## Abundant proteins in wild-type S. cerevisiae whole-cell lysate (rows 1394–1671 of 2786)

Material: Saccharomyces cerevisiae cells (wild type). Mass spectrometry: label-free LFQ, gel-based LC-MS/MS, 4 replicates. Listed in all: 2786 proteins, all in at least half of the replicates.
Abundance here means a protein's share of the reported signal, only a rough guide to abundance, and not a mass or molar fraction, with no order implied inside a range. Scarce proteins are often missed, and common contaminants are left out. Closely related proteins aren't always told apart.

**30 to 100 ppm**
• ADD66 Proteasome assembly chaperone 2 [P36040]
• ADP1 Probable ATP-dependent permease [P25371]
• ALG11 GDP-Man:Man(3)GlcNAc(2)-PP-Dol alpha-1,2-mannosyltransferase [P53954]
• ALG2 Alpha-1,3/1,6-mannosyltransferase ALG2 [P43636]
• AMS1 Alpha-mannosidase [P22855]
• ARL1 ADP-ribosylation factor-like protein 1 [P38116]
• ARP5 Actin-related protein 5 [P53946]
• ARP7 Actin-related protein 7 [Q12406]
• ARP9 Actin-like protein ARP9 [Q05123]
• ATP18 ATP synthase subunit J, mitochondrial [P81450]
• ATP25 ATPase synthesis protein 25, mitochondrial [Q03153]
• AYR1 NADPH-dependent 1-acyldihydroxyacetone phosphate reductase [P40471]
• BDF1 Bromodomain-containing factor 1 [P35817]
• BOI2 BEM1-interacting protein 2 [P39969]
• BOS1 Protein transport protein BOS1 [P25385]
• BUD23 18S rRNA (guanine(1575)-N(7))-methyltransferase [P25627]
• CAB4 Phosphopantetheine adenylyltransferase [P53332]
• CAF16 CCR4-associated factor 16 [P43569]
• CDC9 DNA ligase 1 [P04819]
• CEG1 mRNA-capping enzyme subunit alpha [Q01159]
• CKB1 Casein kinase II subunit beta [P43639]
• CKB2 Casein kinase II subunit beta' [P38930]
• CNA1 Serine/threonine-protein phosphatase 2B catalytic subunit A1 [P23287]
• CTF4 DNA polymerase alpha-binding protein [Q01454]
• CYC1 Cytochrome c isoform 1 [P00044]
• DCP1 mRNA-decapping enzyme subunit 1 [Q12517]
• DIG1 Down-regulator of invasive growth 1 [Q03063]
• DOP1 Protein DOP1 [Q03921]
• DOT5 Peroxiredoxin DOT5 [P40553]
• ECM16 Probable ATP-dependent RNA helicase DHR1 [Q04217]
• EDC3 Enhancer of mRNA-decapping protein 3 [P39998]
• EFR3 Protein EFR3 [Q03653]
• ELP4 Elongator complex protein 4 [Q02884]
• EMC4 ER membrane protein complex subunit 4 [P53073]
• EMC5 ER membrane protein complex subunit 5 [P40540]
• EMP24 Endosomal protein P24B [P32803]
• ENT5 Epsin-5 [Q03769]
• ERG25 C-4 methylsterol oxidase ERG25 [P53045]
• ESF1 Pre-rRNA-processing protein ESF1 [Q06344]
• ESF2 Pre-rRNA-processing protein ESF2 [P53743]
• EXP1 ER export of PMA1 protein 1 [Q07541]
• FAT1 Very long-chain fatty acid transport protein [P38225]
• FPR4 FK506-binding protein 4 [Q06205]
• FRA1 Putative Xaa-Pro aminopeptidase FRA1 [Q07825]
• GAD1 Glutamate decarboxylase [Q04792]
• GBP2 Serine/arginine (SR)-type shuttling mRNA binding protein GBP2 [P25555]
• GCN3 Translation initiation factor eIF2B subunit alpha [P14741]
• GET1 Golgi to ER traffic protein 1 [P53192]
• GNA1 Glucosamine 6-phosphate N-acetyltransferase [P43577]
• GNP1 High-affinity glutamine permease [P48813]
• GOR1 Glyoxylate reductase 1 [P53839]
• GPI17 GPI transamidase component GPI17 [Q04080]
• GSY1 Glycogen [starch] synthase isoform 1 [P23337]
• HAT1 Histone acetyltransferase type B catalytic subunit [Q12341]
• HCA4 ATP-dependent RNA helicase HCA4 [P20448]
• HMG2 3-hydroxy-3-methylglutaryl-coenzyme A reductase 2 [P12684]
• HOC1 Putative glycosyltransferase HOC1 [P47124]
• HRR25 Casein kinase I homolog HRR25 [P29295]
• HSP31 Glutathione-independent glyoxalase HSP31 [Q04432]
• IES6 Chromatin-remodeling complex subunit IES6 [P32617]
• KAP122 Importin beta-like protein KAP122 [P32767]
• KCS1 Inositol hexakisphosphate kinase 1 [Q12494]
• KRE5 Killer toxin-resistance protein 5 [P22023]
• LAM6 Membrane-anchored lipid-binding protein LAM6 [Q08001]
• LCP5 U3 small nucleolar ribonucleoprotein protein LCP5 [P40079]
• LEC1 PX domain-containing protein LEC1 [Q06839]
• LOS1 Exportin-T [P33418]
• MCM5 Minichromosome maintenance protein 5 [P29496]
• MDJ1 DnaJ homolog 1, mitochondrial [P35191]
• MDM20 N-terminal acetyltransferase B complex subunit MDM20 [Q12387]
• MIC60 MICOS complex subunit MIC60 [P36112]
• MRN1 RNA-binding protein MRN1 [Q08925]
• MRP1 Small ribosomal subunit protein mS43 [P10662]
• MRP13 Small ribosomal subunit protein mS27 [P12686]
• MRPL23 Large ribosomal subunit protein uL13m [Q12487]
• MRPS8 Small ribosomal subunit protein uS8m [Q03799]
• MSC6 Meiotic sister-chromatid recombination protein 6, mitochondrial [Q08818]
• NAT5 N-alpha-acetyltransferase NAT5 [Q08689]
• NFU1 NifU-like protein, mitochondrial [P32860]
• NOP53 Ribosome biogenesis protein NOP53 [Q12080]
• NPL4 Nuclear protein localization protein 4 [P33755]
• NPL6 Chromatin structure-remodeling complex subunit RSC7 [P32832]
• NRK1 Nicotinamide riboside kinase [P53915]
• NTA1 Protein N-terminal amidase [P40354]
• NUC1 Mitochondrial nuclease [P08466]
• NUP120 Nucleoporin NUP120 [P35729]
• NUP170 Nucleoporin NUP170 [P38181]
• NUP82 Nucleoporin NUP82 [P40368]
• NUP85 Nucleoporin NUP85 [P46673]
• NVJ2 Nucleus-vacuole junction protein 2 [Q06833]
• OAC1 Mitochondrial oxaloacetate transport protein [P32332]
• OCH1 Initiation-specific alpha-1,6-mannosyltransferase [P31755]
• OM45 Mitochondrial outer membrane protein OM45 [P16547]
• OSH2 Oxysterol-binding protein homolog 2 [Q12451]
• OSM1 Fumarate reductase 2 [P21375]
• OST2 Dolichyl-diphosphooligosaccharide--protein glycosyltransferase subunit OST2 [P46964]
• PAM18 Mitochondrial import inner membrane translocase subunit TIM14 [Q07914]
• PAR32 Protein PAR32 [Q12515]
• PBS2 MAP kinase kinase PBS2 [P08018]
• PFF1 Vacuolar membrane protease [P38244]
• PHO5 Repressible acid phosphatase [P00635]
• PIB2 Glutamine sensor PIB2 [P53191]
• POL2 DNA polymerase epsilon catalytic subunit A [P21951]
• POM33 Pore membrane protein of 33 kDa [Q12164]
• PRI1 DNA primase small subunit [P10363]
• PRP6 Pre-mRNA-splicing factor 6 [P19735]
• PTA1 Pre-tRNA-processing protein PTA1 [Q01329]
• PTC5 [Pyruvate dehydrogenase [acetyl-transferring]]-phosphatase 1, mitochondrial [Q12511]
• PUF3 mRNA-binding protein PUF3 [Q07807]
• RAD23 UV excision repair protein RAD23 [P32628]
• RBD2 Rhomboid-type serine protease 2 [Q12270]
• RBL2 Tubulin-specific chaperone A [P48606]
• RDI1 Rho GDP-dissociation inhibitor [Q12434]
• RDL1 Thiosulfate:glutathione sulfurtransferase [Q12305]
• REH1 Cytoplasmic 60S subunit biogenesis factor REH1 [Q06709]
• REI1 Cytoplasmic 60S subunit biogenesis factor REI1 [P38344]
• RFC1 Replication factor C subunit 1 [P38630]
• RFC3 Replication factor C subunit 3 [P38629]
• RFC5 Replication factor C subunit 5 [P38251]
• RGD2 Rho-GTPase-activating protein RGD2 [P43556]
• RIB5 Riboflavin synthase [P38145]
• RIF1 Telomere length regulator protein RIF1 [P29539]
• RIM11 Serine/threonine-protein kinase RIM11/MSD1 [P38615]
• RIO2 Serine/threonine-protein kinase RIO2 [P40160]
• RKM1 Ribosomal lysine N-methyltransferase 1 [Q08961]
• RMT2 Protein arginine N-methyltransferase 2 [Q03305]
• RPA12 DNA-directed RNA polymerase I subunit RPA12 [P32529]
• RPA34 DNA-directed RNA polymerase I subunit RPA34 [P47006]
• RPB3 DNA-directed RNA polymerase II subunit RPB3 [P16370]
• RPB8 DNA-directed RNA polymerases I, II, and III subunit RPABC3 [P20436]
• RPC34 DNA-directed RNA polymerase III subunit RPC6 [P32910]
• RPD3 Histone deacetylase RPD3 [P32561]
• RRP3 ATP-dependent rRNA helicase RRP3 [P38712]
• RRP45 Exosome complex component RRP45 [Q05636]
• RRP9 Ribosomal RNA-processing protein 9 [Q06506]
• RSC2 Chromatin structure-remodeling complex subunit RSC2 [Q06488]
• RSC30 Chromatin structure-remodeling complex protein RSC30 [P38781]
• RSC58 Chromatin structure-remodeling complex protein RSC58 [Q07979]
• RSC6 Chromatin structure-remodeling complex protein RSC6 [P25632]
• RSM25 Small ribosomal subunit protein mS23 [P40496]
• RSN1 Uncharacterized protein RSN1 [Q03516]
• RTT10 tRNA (34-2'-O)-methyltransferase regulator RTT10 [Q08924]
• RTT106 Histone chaperone RTT106 [P40161]
• SAP190 SIT4-associating protein SAP190 [P36123]
• SAS10 Something about silencing protein 10 [Q12136]
• SCP1 Transgelin [Q08873]
• SEC20 Protein transport protein SEC20 [P28791]
• SEC72 Translocation protein SEC72 [P39742]
• SFB2 SED5-binding protein 2 [P53953]
• SGM1 Protein SGM1 [P47166]
• SGV1 Serine/threonine-protein kinase BUR1 [P23293]
• SHE3 SWI5-dependent HO expression protein 3 [P38272]
• SKN7 Transcription factor SKN7 [P38889]
• SLT2 Mitogen-activated protein kinase SLT2/MPK1 [Q00772]
• SMD1 Small nuclear ribonucleoprotein Sm D1 [Q02260]
• SMM1 tRNA-dihydrouridine(20) synthase [NAD(P)+] [P53720]
• SNC1 Synaptobrevin homolog 1 [P31109]
• SNU114 Pre-mRNA-splicing factor SNU114 [P36048]
• SRP14 Signal recognition particle subunit SRP14 [P38985]
• SRP21 Signal recognition particle subunit SRP21 [P32342]
• SSP120 Protein SSP120 [P39931]
• SST2 Protein SST2 [P11972]
• SWD2 COMPASS component SWD2 [P36104]
• SWH1 Oxysterol-binding protein homolog 1 [P35845]
• TAF4 Transcription initiation factor TFIID subunit 4 [P50105]
• TAF5 SAGA complex/transcription factor TFIID complex subunit TAF5 [P38129]
• TIM23 Mitochondrial import inner membrane translocase subunit TIM23 [P32897]
• TMA16 Translation machinery-associated protein 16 [Q08687]
• TMA17 Translation machinery-associated protein 17 [Q12513]
• TOR1 Serine/threonine-protein kinase TOR1 [P35169]
• TPK1 cAMP-dependent protein kinase type 1 [P06244]
• TRA1 SAGA complex/NuA4 acetyltransferase complex subunit TRA1 [P38811]
• TRM10 tRNA (guanine(9)-N1)-methyltransferase [Q12400]
• TRS130 Trafficking protein particle complex II-specific subunit 130 [Q03660]
• TRZ1 Ribonuclease Z [P36159]
• TY2B-DR2/TY2B-F/TY2B-GR2/… Transposon Ty2-DR2 Gag-Pol polyprotein [Q03494]
• TYW3 tRNA wybutosine-synthesizing protein 3 [P53177]
• UBP1 Ubiquitin carboxyl-terminal hydrolase 1 [P25037]
• UBX2 UBX domain-containing protein 2 [Q04228]
• UBX4 UBX domain-containing protein 4 [P54730]
• UTP14 U3 small nucleolar RNA-associated protein 14 [Q04500]
• UTP5 U3 small nucleolar RNA-associated protein 5 [Q04177]
• UTP6 U3 small nucleolar RNA-associated protein 6 [Q02354]
• VMA7 V-type proton ATPase subunit F [P39111]
• VPS21 Vacuolar protein sorting-associated protein 21 [P36017]
• VPS24 Vacuolar protein-sorting-associated protein 24 [P36095]
• VPS27 Vacuolar protein sorting-associated protein 27 [P40343]
• VPS41 Vacuolar protein sorting-associated protein 41 [P38959]
• VRG4 GDP-mannose transporter 1 [P40107]
• YET1 Endoplasmic reticulum transmembrane protein 1 [P35723]
• YKL100C Probable intramembrane protease YKL100C [P34248]
• YLH47 LETM1 domain-containing protein YLH47, mitochondrial [Q06493]
• YLR363W-A Uncharacterized protein YLR363W-A [Q3E747]
• YME2 Mitochondrial escape protein 2 [P32843]
• YMR074C Uncharacterized protein YMR074C [Q04773]
• YNL040W Putative alanyl-tRNA editing protein alaX [P53960]
• YPK1 Serine/threonine-protein kinase YPK1 [P12688]
• YRA2 RNA annealing protein YRA2 [P36036]
• ZNG1 Zinc-regulated GTPase metalloprotein activator 1 [P53729]

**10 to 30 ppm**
• ACB1 Acyl-CoA-binding protein [P31787]
• ALG12 Dol-P-Man:Man(7)GlcNAc(2)-PP-Dol alpha-1,6-mannosyltransferase [P53730]
• ALG9 Alpha-1,2-mannosyltransferase ALG9 [P53868]
• ARP8 Actin-like protein ARP8 [Q12386]
• ATG42 Vacuolar serine-type carboxypeptidase ATG42 [P38109]
• ATP15 ATP synthase subunit epsilon, mitochondrial [P21306]
• ATP20 ATP synthase subunit g, mitochondrial [Q12233]
• BRR2 Pre-mRNA-splicing helicase BRR2 [P32639]
• CAB1 Pantothenate kinase CAB1 [Q04430]
• CDC55 Protein phosphatase PP2A regulatory subunit B [Q00362]
• CDC8 Thymidylate kinase [P00572]
• CKA1 Casein kinase II subunit alpha [P15790]
• COQ11 MIOREX complex component 2 [Q05892]
• DBP6 ATP-dependent RNA helicase DBP6 [P53734]
• DUS1 tRNA-dihydrouridine(16/17) synthase [NAD(P)(+)] [P53759]
• EHD3 Small ribosomal subunit protein mS47 [P28817]
• ENA1/ENA2/ENA5 Sodium/potassium exporting P-type ATPase 1 [P13587]
• FSH3 Family of serine hydrolases 3 [Q99369]
• HRB1 Serine/arginine (SR)-type shuttling mRNA binding protein HRB1 [P38922]
• HSM3 DNA mismatch repair protein HSM3 [P38348]
• INO80 Chromatin-remodeling ATPase INO80 [P53115]
• LIP1 Ceramide synthase subunit LIP1 [Q03579]
• LRO1 Phospholipid:diacylglycerol acyltransferase [P40345]
• LTP1 Low molecular weight phosphotyrosine protein phosphatase [P40347]
• MHP1 MAP-homologous protein 1 [P43638]
• MNN10 Probable alpha-1,6-mannosyltransferase MNN10 [P50108]
• MNP1 Large ribosomal subunit protein bL12m [P53163]
• MON2 Protein MON2 [P48563]
• MPM1 Mitochondrial peculiar membrane protein 1 [P40364]
• MRP51 Small ribosomal subunit protein bS1m [Q02950]
• MRP7 Large ribosomal subunit protein bL27m [P12687]
• MRPL35 Large ribosomal subunit protein mL38 [Q06678]
• MYO1 Myosin-1 [P08964]
• MYO3 Myosin-3 [P36006]
• NNR1 NAD(P)H-hydrate epimerase [P40165]
• NPY1 NAD-capped RNA hydrolase NPY1 [P53164]
• NSA1 Ribosome biogenesis protein NSA1 [P53136]
• PDC6 Pyruvate decarboxylase isozyme 3 [P26263]
• PDR17 Phosphatidylinositol transfer protein PDR17 [P53844]
• PEX11 Peroxisomal membrane protein PMP27 [Q12462]
• PIS1 CDP-diacylglycerol--inositol 3-phosphatidyltransferase [P06197]
• PNG1 Peptide-N(4)-(N-acetyl-beta-glucosaminyl)asparagine amidase [Q02890]
• PRP19 Pre-mRNA-processing factor 19 [P32523]
• PTI1 Protein PTI1 [P39927]
• PTM1 Membrane protein PTM1 [P32857]
• PWP2 Periodic tryptophan protein 2 [P25635]
• RDH54 DNA repair and recombination protein RDH54 [P38086]
• RGR1 Mediator of RNA polymerase II transcription subunit 14 [P19263]
• ROK1 ATP-dependent RNA helicase ROK1 [P45818]
• RPA14 DNA-directed RNA polymerase I subunit RPA14 [P50106]
• RPF1 Ribosome production factor 1 [P38805]
• RRP17 Ribosomal RNA-processing protein 17 [Q04031]
• RRP4 Exosome complex component RRP4 [P38792]
• SCH9 Serine/threonine-protein kinase SCH9 [P11792]
• SDH1 Succinate dehydrogenase [ubiquinone] flavoprotein subunit, mitochondrial [Q00711]
• SEC39 Protein transport protein SEC39 [Q12745]
• SEC65 Signal recognition particle subunit SEC65 [P29478]
• SEC8 Exocyst complex component SEC8 [P32855]
• SIN4 Mediator of RNA polymerase II transcription subunit 16 [P32259]
• SIS2 Phosphopantothenoylcysteine decarboxylase subunit SIS2 [P36024]
• SUA5 Threonylcarbamoyl-AMP synthase [P32579]
• SUB1 RNA polymerase II transcriptional coactivator SUB1 [P54000]
• SUC2 Invertase 2 [P00724]
• TAF6 SAGA complex/transcription factor TFIID complex subunit TAF6 [P53040]
• TOS1 Probable circularly permuted 1,3-beta-glucanase TOS1 [P38288]
• UTP15 U3 small nucleolar RNA-associated protein 15 [Q04305]
• VOA1 V0 assembly protein 1 [P53262]
• VPS75 Vacuolar protein sorting-associated protein 75 [P53853]
• VTC5 Vacuole transporter chaperone complex subunit 5 [P38966]
• WHI2 Growth regulation protein [P12611]
• YBR242W 5'-deoxynucleotidase YBR242W [P38331]
• YFR016C Uncharacterized protein YFR016C [P43597]
• YGP1 Protein YGP1 [P38616]
• YHR112C Uncharacterized trans-sulfuration enzyme YHR112C [P38716]
• YIL108W Putative zinc metalloproteinase YIL108W [P40483]
• YJR096W Uncharacterized oxidoreductase YJR096W [P47137]
• YMR209C Uncharacterized protein YMR209C [Q03648]
• YPP1 Cargo-transport protein YPP1 [P46951]
• YTA7 ATPase histone chaperone YTA7 [P40340]